Title: Ecpas, Proteasome adapter and scaffold protein ECM29 in Mus musculus [Q6PDI5] (entries 1 to 210 of 420)

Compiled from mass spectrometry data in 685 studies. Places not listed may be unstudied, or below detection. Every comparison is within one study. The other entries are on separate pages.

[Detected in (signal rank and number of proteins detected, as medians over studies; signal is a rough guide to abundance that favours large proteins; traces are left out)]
embryo head — rank 170 of 7400 (1 study)
B16-F10 cells — rank 170 of 7400 (1 study)
LLC cells — rank 150 of 5500 (1 study)
8-cell embryo — rank 90 of 1900 (4 studies, 85 to 280)
1-cell embryo — rank 100 of 2000 (2 studies, 97 to 100)
4-cell embryo — rank 94 of 1700 (4 studies, 89 to 300)
2-cell embryo — rank 99 of 1800 (2 studies, 93 to 100)
N9 microglia — rank 190 of 6300 (1 study)
full-grown oocytes — rank 140 of 3200 (2 studies, 100 to 170)
B16 cells — rank 180 of 5600 (1 study)
ML-1 cells — rank 210 of 7000 (1 study)
NSC-34 cells — rank 200 of 6300 (1 study)
metaphase II oocytes — rank 100 of 1600 (1 study)
cortical astrocytes — rank 220 of 6500 (1 study)
germinal vesicle oocytes — rank 170 of 3800 (2 studies, 95 to 250)
spermatocytes — rank 250 of 7000 (1 study)
lymph node T cells — rank 260 of 7000 (1 study)
MH22a cells — rank 290 of 6300 (1 study)
late 2-cell embryo — rank 310 of 5200 (2 studies, 300 to 310)
MII oocytes — rank 270 of 3800 (4 studies, 97 to 330)
blastocyst — rank 290 of 4200 (5 studies, 180 to 1900)
morula — rank 220 of 2400 (4 studies, 99 to 1300)
late 1-cell embryo — rank 360 of 5200 (2 studies, 350 to 380)
lung fibroblasts — rank 420 of 7100 (1 study)
mini-oocytes — rank 410 of 6000 (1 study)
oocytes and preimplantation embryos — rank 270 of 2600 (1 study)
spermatogonia — rank 420 of 5900 (2 studies, 270 to 570)
Ba/F3 cells — rank 390 of 4900 (3 studies, 350 to 460)
blood progenitor cells — rank 510 of 8300 (1 study)
spinal cord neural stem cells — rank 420 of 5400 (1 study)
dentate gyrus — rank 390 of 4700 (1 study)
AML cells — rank 430 of 5600 (1 study)
oocytes — rank 270 of 2000 (9 studies, middle half 180 to 340)
immortalized macrophages — rank 440 of 4900 (1 study)
diaphragm — rank 520 of 6100 (1 study)
muscle satellite cells — rank 360 of 2700 (1 study)
Th2 cells — rank 600 of 7200 (2 studies, 450 to 750)
embryo — rank 530 of 5400 (2 studies, 180 to 880)
fibroblasts — rank 590 of 6400 (2 studies, 560 to 630)
dorsal root ganglion — rank 670 of 7900 (3 studies, 620 to 2500)
cortical neurons (Mus musculus with West Nile virus) — rank 530 of 4800 (1 study)
activated splenocytes — rank 560 of 5000 (1 study)
cytotoxic T cells — rank 670 of 6600 (5 studies, 660 to 760)
LM3 cells — rank 640 of 5800 (1 study)
bone marrow pro/pre-B cells — rank 560 of 4200 (1 study)
NIH-3T3 cells — rank 590 of 4600 (8 studies, middle half 530 to 740)
KPK cells — rank 530 of 3700 (1 study)
triceps brachii muscle — rank 390 of 2000 (1 study)
muscle — rank 520 of 3500 (3 studies, 380 to 700)
glomeruli — rank 880 of 9700 (1 study)
colon epithelial cells — rank 700 of 5800 (4 studies, 420 to 1700)
gastric epithelial cells — rank 630 of 4400 (1 study)
activated B cells — rank 870 of 7800 (2 studies, 790 to 950)
cortical thymic epithelial cells — rank 540 of 2900 (1 study)
immortalized bone marrow-derived macrophages — rank 750 of 5100 (3 studies, 740 to 1500)
Th17 cells — rank 720 of 4600 (2 studies, 700 to 730)
E0771 cells — rank 830 of 6000 (1 study)
head — rank 820 of 5800 (1 study)
somites — rank 930 of 7500 (1 study)
alveolar macrophages — rank 700 of 4000 (1 study)
neocortex — rank 820 of 5100 (1 study)
distal colon — rank 890 of 6000 (1 study)
anterior presomitic mesoderm — rank 1000 of 7500 (1 study)
C2C12 cells — rank 920 of 6100 (2 studies, 580 to 1300)
podocytes — rank 880 of 5500 (2 studies, 830 to 930)
thalamus — rank 1100 of 8800 (1 study)
RAW264.7 cells — rank 850 of 5100 (4 studies, 620 to 1600)
cortical GFP-negative cells — rank 820 of 4700 (1 study)
ileum — rank 940 of 6100 (1 study)
pericytes — rank 860 of 5000 (1 study)
testis — rank 910 of 5500 (8 studies, middle half 770 to 1700)
spinal cord stem cell cultures — rank 860 of 4900 (1 study)
posterior presomitic mesoderm — rank 1100 of 7400 (1 study)
retinal progenitor cells — rank 900 of 4700 (1 study)
reticulocytes — rank 590 of 2000 (1 study)
NCU10K cells — rank 790 of 3600 (1 study)
cardiomyocytes — rank 830 of 3900 (2 studies, 680 to 980)
rectus femoris muscle — rank 690 of 2700 (1 study)
MPC3 cells — rank 680 of 2500 (1 study)
cardiac outflow tract — rank 1100 of 6200 (1 study)
granulosa cells — rank 770 of 3200 (1 study)
KP-1 cells — rank 820 of 3600 (1 study)
iKras PDAC cells — rank 980 of 5100 (1 study)
blood myeloid cells — rank 1100 of 6000 (1 study)
pancreatic islets — rank 1200 of 7200 (4 studies, 820 to 1800)
quadriceps muscle — rank 800 of 3100 (3 studies, 650 to 1200)
bone marrow-derived dendritic cells (Mus musculus with Murine coronavirus) — rank 720 of 2600 (1 study)
skin fibroblasts — rank 1100 of 5400 (1 study)
liver endothelial cells — rank 930 of 4100 (1 study)
lung tumor — rank 1000 of 5000 (2 studies, 790 to 1300)
proximal colon — rank 1100 of 5900 (1 study)
round spermatids — rank 1200 of 6100 (2 studies, 750 to 1600)
preCFU-E bone marrow progenitors — rank 980 of 4400 (1 study)
CLU177 cells — rank 950 of 4100 (1 study)
bone marrow-derived macrophages — rank 1100 of 5100 (11 studies, middle half 590 to 2400)
skeletal muscle — rank 890 of 3500 (14 studies, middle half 480 to 1400)
sperm — rank 1000 of 4600 (2 studies, 940 to 1100)
spleen B cells — rank 1200 of 5900 (2 studies, 1100 to 1200)
preMegE bone marrow progenitors — rank 990 of 4200 (1 study)
MutuDC cells — rank 1200 of 6400 (1 study)
bEnd.3 cells — rank 1100 of 5300 (2 studies, 670 to 1600)
lineage-negative bone marrow cells — rank 970 of 4000 (1 study)
preosteoclasts — rank 1200 of 5600 (1 study)
liver sinusoidal endothelial cells — rank 1300 of 6500 (1 study)
T cells — rank 1200 of 6100 (3 studies, 1200 to 1700)
Pfa1 cells — rank 1000 of 4100 (1 study)
tenocytes — rank 1300 of 6200 (1 study)
bone marrow monocytes — rank 1000 of 4100 (1 study)
lacrimal gland — rank 620 of 1500 (1 study)
BMA3.1A7 cells — rank 1200 of 5500 (1 study)
cancer-associated fibroblasts — rank 1200 of 5500 (1 study)
CT26 cells — rank 760 of 2100 (1 study)
IMG microglial cells — rank 1500 of 7700 (2 studies, 1100 to 1800)
TtT/GF cells — rank 740 of 2000 (1 study)
T-cell blasts — rank 1100 of 4100 (1 study)
heart left ventricle — rank 1100 of 4200 (5 studies, 320 to 1500)
thymus — rank 1500 of 7800 (3 studies, 960 to 1900)
left atrium — rank 1200 of 5300 (2 studies, 920 to 1500)
neural progenitor cells — rank 1200 of 4600 (2 studies, 940 to 1400)
soleus muscle — rank 1100 of 4500 (6 studies, 820 to 2000)
gastruloids — rank 1200 of 5000 (1 study)
gastrocnemius muscle — rank 940 of 3100 (6 studies, 720 to 1100)
peritoneal macrophages — rank 1400 of 6800 (1 study)
intestinal organoids — rank 1200 of 4600 (3 studies, 940 to 2400)
muscle stem cells — rank 1400 of 5900 (2 studies, 1100 to 1600)
extensor digitorum longus muscle — rank 1000 of 3400 (2 studies, 800 to 1300)
cortical neurons — rank 1300 of 5500 (7 studies, 540 to 2800)
cardiac endothelial cells — rank 820 of 2100 (1 study)
fetal liver HSPCs — rank 1100 of 3800 (1 study)
CD4+ T cells — rank 1500 of 7100 (7 studies, 460 to 3500)
3T3-L1 adipocytes — rank 840 of 2200 (1 study)
bone marrow-derived dendritic cells — rank 980 of 2900 (2 studies, 530 to 1400)
heart — rank 1200 of 4000 (28 studies, middle half 1000 to 1700)
Hoxb8 progenitor cells — rank 1300 of 4800 (1 study)
spleen — rank 1500 of 6600 (11 studies, middle half 1400 to 1900)
right atrium — rank 1400 of 5500 (2 studies, 1100 to 1700)
ovary — rank 1600 of 6900 (2 studies, 1100 to 2000)
bone marrow inflammatory monocytes — rank 1500 of 6700 (1 study)
lung neutrophils — rank 1200 of 4000 (2 studies, 560 to 1800)
embryonic cerebral cortex — rank 1500 of 6200 (2 studies, 1000 to 2000)
submandibular gland — rank 1200 of 3900 (1 study)
gonadal white adipocytes — rank 1700 of 7600 (1 study)
kidney medullary cells — rank 1300 of 4200 (1 study)
embryonic fibroblasts — rank 1500 of 5900 (22 studies, middle half 640 to 1700)
left ventricle — rank 1300 of 4700 (6 studies, 900 to 1800)
Hoxb8-FL cells — rank 1000 of 2600 (1 study)
colon (Mus musculus with Citrobacter rodentium) — rank 1300 of 4700 (1 study)
intestinal epithelial cells — rank 1700 of 7300 (1 study)
CD8+ T cells — rank 1600 of 6500 (15 studies, middle half 1200 to 1700)
natural killer cells — rank 1300 of 4600 (2 studies, 1300 to 1400)
B cells — rank 1600 of 6000 (3 studies, 120 to 1600)
hepatocellular carcinoma tumor — rank 670 of 1100 (1 study)
pancreas — rank 1800 of 7400 (2 studies, 1600 to 1900)
cortical projection neurons — rank 780 of 1400 (1 study)
MEF cells — rank 1500 of 5100 (1 study)
Hepa 1-6 cells — rank 1800 of 7800 (1 study)
leukemia stem cells — rank 1600 of 6100 (2 studies)
hippocampal neurons — rank 1800 of 7300 (2 studies)
midbrain — rank 1500 of 5100 (1 study)
synovial fluid cells — rank 1200 of 3100 (1 study)
hematopoietic progenitor cells — rank 1700 of 6600 (1 study)
bone marrow neutrophils — rank 1400 of 4000 (3 studies, 610 to 1500)
spinal cord macrophages — rank 2000 of 8400 (1 study)
osteoclasts — rank 1300 of 3400 (1 study)
sublingual gland — rank 1400 of 3900 (1 study)
pre-B cells — rank 1200 of 3000 (2 studies, 510 to 1900)
reprogrammed hepatocytes — rank 1400 of 3800 (1 study)
Neuro-2a cells — rank 1900 of 6900 (3 studies, 1100 to 3000)
cerebral cortex — rank 1800 of 6300 (11 studies, middle half 1700 to 2800)
BV-2 cells — rank 1800 of 6100 (4 studies, 770 to 2400)
colon epithelium (Mus musculus with Citrobacter rodentium) — rank 1800 of 6300 (1 study)
cultured hippocampal neurons — rank 1500 of 4400 (1 study)
lens — rank 1300 of 3100 (2 studies, 1200 to 1300)
hepatoma cells — rank 2100 of 8600 (1 study)
epididymal white adipose tissue — rank 1700 of 5500 (4 studies, 860 to 2100)
glomerular endothelial cells — rank 1500 of 4000 (1 study)
liver — rank 1600 of 5100 (76 studies, middle half 1300 to 2200)
hypothalamus — rank 1800 of 6200 (6 studies, 860 to 2600)
right ventricle — rank 1600 of 4900 (3 studies, 980 to 1700)
tibialis anterior muscle — rank 1000 of 2000 (3 studies, 830 to 1100)
Hoxb8-derived neutrophils — rank 1500 of 3900 (1 study)
nucleus accumbens — rank 1700 of 5400 (1 study)
forebrain — rank 2000 of 7600 (1 study)
flexor digitorum brevis muscle — rank 950 of 1700 (1 study)
γδT17 cells — rank 1800 of 6100 (1 study)
hepatocytes — rank 1900 of 6600 (3 studies, 830 to 3200)
RAW264.7 cells (Mus musculus with Streptococcus suis) — rank 1300 of 2800 (1 study)
mesangial cells — rank 1400 of 3500 (1 study)
lens fiber cells — rank 1100 of 2300 (1 study)
primary myoblasts — rank 1700 of 5000 (2 studies, 1200 to 2300)
mast cells — rank 2000 of 6600 (1 study)
cortico-hippocampal neurons — rank 1500 of 3800 (1 study)
muscle-tendon junction — rank 1400 of 3400 (1 study)
spinal cord — rank 1400 of 3300 (4 studies, 660 to 2000)
dorsal root ganglion macrophages — rank 1100 of 1900 (1 study)
prefrontal cortex — rank 1800 of 5600 (4 studies, 510 to 2000)
small intestine epithelium — rank 1600 of 4200 (2 studies, 1200 to 2000)
neural stem cells — rank 1600 of 4000 (3 studies, 1400 to 1600)
AML12 cells — rank 1600 of 4100 (3 studies, 1500 to 2100)
brain — rank 1800 of 5300 (40 studies, middle half 1300 to 2200)
Hoxb8-derived macrophages — rank 1800 of 5100 (2 studies, 1600 to 1900)
hippocampal slice culture — rank 1000 of 1800 (1 study)
activated CD4+ T cells — rank 1700 of 4600 (2 studies, 1300 to 2100)
jejunum — rank 1800 of 5400 (3 studies, 970 to 3700)
bone marrow — rank 1700 of 4400 (4 studies, 1500 to 1800)
intestine — rank 1900 of 6000 (4 studies, 1600 to 3700)
skeletal muscle fibers — rank 1100 of 1800 (1 study)
MIN6 cells — rank 1900 of 5600 (2 studies, 1000 to 2700)
mIMCD-3 cells — rank 1800 of 5100 (2 studies, 1400 to 2200)
cecum — rank 1700 of 4200 (1 study)